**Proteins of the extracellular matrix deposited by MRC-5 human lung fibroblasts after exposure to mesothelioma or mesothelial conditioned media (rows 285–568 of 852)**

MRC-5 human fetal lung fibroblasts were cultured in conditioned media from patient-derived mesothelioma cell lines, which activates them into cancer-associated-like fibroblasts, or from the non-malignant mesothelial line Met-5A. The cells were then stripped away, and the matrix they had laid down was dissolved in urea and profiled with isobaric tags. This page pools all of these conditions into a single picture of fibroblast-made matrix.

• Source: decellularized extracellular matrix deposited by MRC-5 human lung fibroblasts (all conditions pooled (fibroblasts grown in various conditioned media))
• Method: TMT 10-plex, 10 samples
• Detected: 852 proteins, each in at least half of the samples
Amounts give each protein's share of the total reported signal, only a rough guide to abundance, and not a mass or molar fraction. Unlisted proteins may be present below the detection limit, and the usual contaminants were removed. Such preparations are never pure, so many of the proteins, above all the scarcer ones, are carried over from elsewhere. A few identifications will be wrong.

rank	gene	protein name	share (ppm)
285	PSIP1	PC4 and SFRS1-interacting protein	720
286	RPL19	Large ribosomal subunit protein eL19	720
287	ANXA5	Annexin A5	710
288	PSMC2	26S proteasome regulatory subunit 7	710
289	PLOD1	Procollagen-lysine,2-oxoglutarate 5-dioxygenase 1	700
290	MFGE8	Lactadherin	700
291	HMGA1	High mobility group protein HMG-I/HMG-Y	700
292	TOMM40	Mitochondrial import receptor subunit TOM40 homolog	700
293	RPL5	Large ribosomal subunit protein uL18	700
294	SFRP1	Secreted frizzled-related protein 1	700
295	FARP1	FERM, ARHGEF and pleckstrin domain-containing protein 1	690
296	CAV1	Caveolin-1	690
297	EMD	Emerin	690
298	SUN2	SUN domain-containing protein 2	690
299	IGFBP5	Insulin-like growth factor-binding protein 5	690
300	RPL23A	Large ribosomal subunit protein uL23	680
301	CEMIP	Cell migration-inducing and hyaluronan-binding protein	680
302	SRSF1	Serine/arginine-rich splicing factor 1	680
303	ADAMTSL4	ADAMTS-like protein 4	680
304	MAP1A	Microtubule-associated protein 1A	670
305	SNX18	Sorting nexin-18	670
306	COX5A	Cytochrome c oxidase subunit 5A, mitochondrial	670
307	DDX17	Probable ATP-dependent RNA helicase DDX17	670
308	RPL12	Large ribosomal subunit protein uL11	670
309	EEF1G	Elongation factor 1-gamma	660
310	CLU	Clusterin	660
311	CDC42BPB	Serine/threonine-protein kinase MRCK beta	660
312	MARS1	Methionine--tRNA ligase, cytoplasmic	650
313	RPS23	Small ribosomal subunit protein uS12	650
314	RPL30	Large ribosomal subunit protein eL30	650
315	HNRNPL	Heterogeneous nuclear ribonucleoprotein L	650
316	HLA-B	HLA class I histocompatibility antigen, B alpha chain	650
317	RPL36	Large ribosomal subunit protein eL36	640
318	RPS27/RPS27L	Small ribosomal subunit protein eS27	630
319	CCT8	T-complex protein 1 subunit theta	630
320	RAP1A/RAP1B/RAP1BL	Ras-related protein Rap-1A	630
321	CCT7	T-complex protein 1 subunit eta	630
322	NARS1	Asparagine--tRNA ligase, cytoplasmic	630
323	VWA1	von Willebrand factor A domain-containing protein 1	630
324	SMC1A	Structural maintenance of chromosomes protein 1A	630
325	MTHFD1	C-1-tetrahydrofolate synthase, cytoplasmic	630
326	IARS1	Isoleucine--tRNA ligase, cytoplasmic	630
327	UCHL1	Ubiquitin carboxyl-terminal hydrolase isozyme L1	620
328	RPS12	Small ribosomal subunit protein eS12	620
329	NONO	Non-POU domain-containing octamer-binding protein	620
330	SQOR	Sulfide:quinone oxidoreductase, mitochondrial	620
331	FXR1	RNA-binding protein FXR1	610
332	VAPA	Vesicle-associated membrane protein-associated protein A	610
333	CD109	CD109 antigen	600
334	CTSK	Cathepsin K	600
335	TUBB2A/TUBB2B	Tubulin beta-2A chain	600
336	SLC25A5	ADP/ATP translocase 2	600
337	TRIOBP	TRIO and F-actin-binding protein	590
338	BCAP31	B-cell receptor-associated protein 31	590
339	SMC3	Structural maintenance of chromosomes protein 3	590
340	TUBB8	Tubulin beta-8 chain	590
341	COL15A1	Collagen alpha-1(XV) chain	590
342	CACNA2D1	Voltage-dependent calcium channel subunit alpha-2/delta-1	580
343	EEF1D	Elongation factor 1-delta	580
344	ILK	Scaffold protein ILK	580
345	DDOST	Dolichyl-diphosphooligosaccharide--protein glycosyltransferase 48 kDa subunit	580
346	RPL29	Large ribosomal subunit protein eL29	570
347	ALDOA	Fructose-bisphosphate aldolase A	570
348	TPI1	Triosephosphate isomerase	570
349	PSMC4	26S proteasome regulatory subunit 6B	570
350	CCN1	CCN family member 1	570
351	IGF2BP3	Insulin-like growth factor 2 mRNA-binding protein 3	570
352	RCN2	Reticulocalbin-2	560
353	TMPO	Lamina-associated polypeptide 2, isoforms beta/gamma	560
354	DHX9	ATP-dependent RNA helicase A	560
355	AKR1C1/AKR1C3/AKR1C4/…	Aldo-keto reductase family 1 member C1	560
356	CCT2	T-complex protein 1 subunit beta	560
357	XRCC6	X-ray repair cross-complementing protein 6	560
358	NDUFA10	NADH dehydrogenase [ubiquinone] 1 alpha subcomplex subunit 10, mitochondrial	550
359	CALM3/CALM2/CALM1	Calmodulin-3	550
360	SSBP1	Single-stranded DNA-binding protein, mitochondrial	540
361	CLIC1	Chloride intracellular channel protein 1	540
362	NOP56	Nucleolar protein 56	540
363	VCP	Transitional endoplasmic reticulum ATPase	540
364	TMOD3	Tropomodulin-3	530
365	CSNK2A1/CSNK2A3	Casein kinase II subunit alpha	530
366	LIMA1	LIM domain and actin-binding protein 1	530
367	SLC25A1	Tricarboxylate transport protein, mitochondrial	530
368	MMP14	Matrix metalloproteinase-14	530
369	RPL10A	Large ribosomal subunit protein uL1	530
370	THY1	Thy-1 membrane glycoprotein	530
371	STOML2	Stomatin-like protein 2, mitochondrial	530
372	PCBP1	Poly(rC)-binding protein 1	530
373	MGST3	Glutathione S-transferase 3, mitochondrial	520
374	RPL35	Large ribosomal subunit protein uL29	520
375	CHCHD6	MICOS complex subunit MIC25	520
376	IFI16	Gamma-interferon-inducible protein 16	510
377	ILF3	Interleukin enhancer-binding factor 3	510
378	ACLY	ATP-citrate synthase	510
379	S100A6	Protein S100-A6	510
380	LRRC59	Leucine-rich repeat-containing protein 59	510
381	TMED10	Transmembrane emp24 domain-containing protein 10	510
382	COPB2	Coatomer subunit beta'	510
383	G6PD	Glucose-6-phosphate 1-dehydrogenase	510
384	MDK	Midkine	500
385	P4HA1	Prolyl 4-hydroxylase subunit alpha-1	500
386	CTNND1	Catenin delta-1	500
387	UQCRC2	Cytochrome b-c1 complex subunit 2, mitochondrial	500
388	RAC2	Ras-related C3 botulinum toxin substrate 2	500
389	PCDHGB5	Protocadherin gamma-B5	500
390	HTRA1	Serine protease HTRA1	490
391	NEXN	Nexilin	490
392	GNB4	Guanine nucleotide-binding protein subunit beta-4	490
393	RO60	RNA-binding protein RO60	490
394	PPP1R12A	Protein phosphatase 1 regulatory subunit 12A	490
395	MT-CO2	Cytochrome c oxidase subunit 2	490
396	RAB1B/RAB1A/RAB1C	Ras-related protein Rab-1B	480
397	RPS14	Small ribosomal subunit protein uS11	480
398	CYB5R3	NADH-cytochrome b5 reductase 3	480
399	SPON2	Spondin-2	480
400	CRTAP	Cartilage-associated protein	480
401	HGF	Hepatocyte growth factor	480
402	CDC42	Cell division control protein 42 homolog	480
403	CDH13	Cadherin-13	470
404	RPL32	Large ribosomal subunit protein eL32	470
405	HNRNPD	Heterogeneous nuclear ribonucleoprotein D0	460
406	BMP1/TLL2	Bone morphogenetic protein 1	460
407	UBA1	Ubiquitin-like modifier-activating enzyme 1	460
408	STAT1	Signal transducer and activator of transcription 1-alpha/beta	460
409	ARPC1B	Actin-related protein 2/3 complex subunit 1B	460
410	SFXN3	Sideroflexin-3	460
411	AP2M1	AP-2 complex subunit mu	460
412	WARS1	Tryptophan--tRNA ligase, cytoplasmic	450
413	ANXA2/ANXA2P2	Annexin A2	450
414	ATP5PD	ATP synthase peripheral stalk subunit d, mitochondrial	450
415	EEF1B2	Elongation factor 1-beta	450
416	ADAMTS1	A disintegrin and metalloproteinase with thrombospondin motifs 1	450
417	RPSA	Small ribosomal subunit protein uS2	450
418	CALU	Calumenin	450
419	MYH14	Myosin-14	450
420	RPS29	Small ribosomal subunit protein uS14	440
421	SND1	Staphylococcal nuclease domain-containing protein 1	440
422	TPM1	Tropomyosin alpha-1 chain	440
423	COL5A2	Collagen alpha-2(V) chain	440
424	DNM2/DNM1/DNM3	Dynamin-2	440
425	CNP	2',3'-cyclic-nucleotide 3'-phosphodiesterase	440
426	SEC22B	Vesicle-trafficking protein SEC22b	440
427	COX5B	Cytochrome c oxidase subunit 5B, mitochondrial	440
428	PRPF8	Pre-mRNA-processing-splicing factor 8	440
429	ARHGDIA	Rho GDP-dissociation inhibitor 1	430
430	LARS1	Leucine--tRNA ligase, cytoplasmic	430
431	TUBA1C	Tubulin alpha-1C chain	430
432	CAVIN3	Caveolae-associated protein 3	430
433	HNRNPH3	Heterogeneous nuclear ribonucleoprotein H3	430
434	KANK2	KN motif and ankyrin repeat domain-containing protein 2	430
435	RPL22	Large ribosomal subunit protein eL22	430
436	FTSJ3	pre-rRNA 2'-O-ribose RNA methyltransferase FTSJ3	420
437	APRT	Adenine phosphoribosyltransferase	420
438	AP3B1	AP-3 complex subunit beta-1	420
439	HNRNPA0	Heterogeneous nuclear ribonucleoprotein A0	410
440	CAPZA1	F-actin-capping protein subunit alpha-1	410
441	RPL37A	Large ribosomal subunit protein eL43	410
442	ATP5PO	ATP synthase peripheral stalk subunit OSCP, mitochondrial	410
443	DECR1	2,4-dienoyl-CoA reductase [(3E)-enoyl-CoA-producing], mitochondrial	410
444	MBOAT7	Membrane-bound acylglycerophosphatidylinositol O-acyltransferase MBOAT7	400
445	RPS25	Small ribosomal subunit protein eS25	400
446	TCIRG1	V-type proton ATPase 116 kDa subunit a 3	400
447	PFKL	ATP-dependent 6-phosphofructokinase, liver type	400
448	OCIAD1	OCIA domain-containing protein 1	400
449	H2AC6	Histone H2A type 1-C	390
450	NDUFS3	NADH dehydrogenase [ubiquinone] iron-sulfur protein 3, mitochondrial	390
451	SLC35B2	Adenosine 3'-phospho 5'-phosphosulfate transporter 1	390
452	SDCBP	Syntenin-1	390
453	PABPC4	Polyadenylate-binding protein 4	390
454	SEPTIN2	Septin-2	390
455	TRA2B	Transformer-2 protein homolog beta	390
456	LDHA	L-lactate dehydrogenase A chain	380
457	H2AZ2/H2AZ1	Histone H2A.V	380
458	QARS1	Glutamine--tRNA ligase	380
459	GNG12	Guanine nucleotide-binding protein G(I)/G(S)/G(O) subunit gamma-12	380
460	RPL31	Large ribosomal subunit protein eL31	380
461	ERH	Enhancer of rudimentary homolog	380
462	PSMC6	26S proteasome regulatory subunit 10B	380
463	SMARCA5	SWI/SNF-related matrix-associated actin-dependent regulator of chromatin subfamily A member 5	380
464	COX6C	Cytochrome c oxidase subunit 6C	370
465	PARP4	Protein mono-ADP-ribosyltransferase PARP4	370
466	ABCC1	Multidrug resistance-associated protein 1	370
467	RPS20	Small ribosomal subunit protein uS10	370
468	IMPDH2	Inosine-5'-monophosphate dehydrogenase 2	370
469	DCTN1	Dynactin subunit 1	370
470	ACTR2	Actin-related protein 2	370
471	GOLGA2	Golgin subfamily A member 2	370
472	CTSC	Dipeptidyl peptidase 1	370
473	HMGA2	High mobility group protein HMGI-C	370
474	RPS5	Small ribosomal subunit protein uS7	370
475	RCN1	Reticulocalbin-1	360
476	MTCH2	Mitochondrial carrier homolog 2	360
477	KPNB1	Importin subunit beta-1	360
478	NOP58	Nucleolar protein 58	360
479	AEBP1	Adipocyte enhancer-binding protein 1	360
480	ATP5ME	ATP synthase F(0) complex subunit e, mitochondrial	350
481	FST	Follistatin	350
482	SQSTM1	Sequestosome-1	350
483	GALNT2	Polypeptide N-acetylgalactosaminyltransferase 2	350
484	NSF	Vesicle-fusing ATPase	350
485	ARPC4	Actin-related protein 2/3 complex subunit 4	340
486	SRP9	Signal recognition particle 9 kDa protein	340
487	SNX6	Sorting nexin-6	340
488	SRP14	Signal recognition particle 14 kDa protein	340
489	RALA/RALB	Ras-related protein Ral-A	340
490	SF3B2	Splicing factor 3B subunit 2	340
491	SCARB2	Lysosome membrane protein 2	340
492	LGALS8	Galectin-8	340
493	TKT	Transketolase	330
494	ATP1A1/ATP1A3	Sodium/potassium-transporting ATPase subunit alpha-1	330
495	SRP72	Signal recognition particle subunit SRP72	330
496	DBN1	Drebrin	330
497	RCC1	Regulator of chromosome condensation	320
498	SSR1	Translocon-associated protein subunit alpha	320
499	LMAN1	Protein ERGIC-53	320
500	GNAS	Guanine nucleotide-binding protein G(s) subunit alpha isoforms short	320
501	TMEM43	Transmembrane protein 43	320
502	RPN2	Dolichyl-diphosphooligosaccharide--protein glycosyltransferase subunit 2	320
503	TBL2	Transducin beta-like protein 2	320
504	GK/GK3	Glycerol kinase	320
505	ATP5MG	ATP synthase F(0) complex subunit g, mitochondrial	320
506	NDUFB4	NADH dehydrogenase [ubiquinone] 1 beta subcomplex subunit 4	320
507	P3H3	Prolyl 3-hydroxylase 3	320
508	SLC25A13	Electrogenic aspartate/glutamate antiporter SLC25A13, mitochondrial	320
509	TFAM	Transcription factor A, mitochondrial	320
510	TXNDC5	Thioredoxin domain-containing protein 5	320
511	HNRNPA3	Heterogeneous nuclear ribonucleoprotein A3	310
512	YES1/SRC/FYN	Tyrosine-protein kinase Yes	310
513	STT3A	Dolichyl-diphosphooligosaccharide--protein glycosyltransferase subunit STT3A	310
514	NDUFS1	NADH-ubiquinone oxidoreductase 75 kDa subunit, mitochondrial	310
515	PTGES3	Prostaglandin E synthase 3	310
516	SMARCC2	SWI/SNF complex subunit SMARCC2	300
517	PGAM1/PGAM2/PGAM4	Phosphoglycerate mutase 1	300
518	RPS26/RPS26P11	Small ribosomal subunit protein eS26	300
519	MOXD1	DBH-like monooxygenase protein 1	300
520	ESYT1	Extended synaptotagmin-1	300
521	NDUFV1	NADH dehydrogenase [ubiquinone] flavoprotein 1, mitochondrial	300
522	YWHAE	14-3-3 protein epsilon	300
523	FDXR	NADPH:adrenodoxin oxidoreductase, mitochondrial	290
524	GFPT1	Glutamine--fructose-6-phosphate aminotransferase [isomerizing] 1	290
525	IQGAP1	Ras GTPase-activating-like protein IQGAP1	290
526	PSMD2	26S proteasome non-ATPase regulatory subunit 2	290
527	MAP4	Microtubule-associated protein 4	290
528	CTHRC1	Collagen triple helix repeat-containing protein 1	290
529	MDH2	Malate dehydrogenase, mitochondrial	290
530	NAMPT	Nicotinamide phosphoribosyltransferase	290
531	S100A11	Protein S100-A11	290
532	CAPN1	Calpain-1 catalytic subunit	290
533	RPL37	Large ribosomal subunit protein eL37	290
534	NTPCR	Cancer-related nucleoside-triphosphatase	280
535	DSTN	Destrin	280
536	HSPA1B/HSPA1A	Heat shock 70 kDa protein 1B	280
537	FASN	Fatty acid synthase	280
538	SPARC	SPARC	280
539	SRSF3	Serine/arginine-rich splicing factor 3	280
540	PSMC5	26S proteasome regulatory subunit 8	280
541	NAA15	N-alpha-acetyltransferase 15, NatA auxiliary subunit	280
542	UQCRH	Cytochrome b-c1 complex subunit 6, mitochondrial	280
543	RRAS	Ras-related protein R-Ras	270
544	BST1	ADP-ribosyl cyclase/cyclic ADP-ribose hydrolase 2	270
545	GNA11/GNA14/GNAQ	Guanine nucleotide-binding protein subunit alpha-11	270
546	MAGT1	Dolichyl-diphosphooligosaccharide--protein glycosyltransferase subunit MAGT1	270
547	RHOG	Rho-related GTP-binding protein RhoG	270
548	PABPC1	Polyadenylate-binding protein 1	270
549	WNT5A	Protein Wnt-5a	270
550	ARHGEF2	Rho guanine nucleotide exchange factor 2	270
551	DDX39A/DDX39B	ATP-dependent RNA helicase DDX39A	260
552	COMT	Catechol O-methyltransferase	260
553	HSPD1	60 kDa heat shock protein, mitochondrial	260
554	SFXN1	Sideroflexin-1	260
555	PCDHGB6/PCDHGB3	Protocadherin gamma-B6	260
556	SSR3	Translocon-associated protein subunit gamma	260
557	MAPK1	Mitogen-activated protein kinase 1	260
558	GLYR1	Cytokine-like nuclear factor N-PAC	260
559	EFTUD2	116 kDa U5 small nuclear ribonucleoprotein component	260
560	ARF4/ARF5/ARF1/…	ADP-ribosylation factor 4	250
561	COX7C	Cytochrome c oxidase subunit 7C, mitochondrial	250
562	GRN	Progranulin	250
563	NDUFB1	NADH dehydrogenase [ubiquinone] 1 beta subcomplex subunit 1	250
564	NDUFA4	Cytochrome c oxidase subunit NDUFA4	250
565	PRSS23	Serine protease 23	250
566	TOMM70	Mitochondrial import receptor subunit TOM70	250
567	TMED9	Transmembrane emp24 domain-containing protein 9	250
568	H1-3	Histone H1.3	240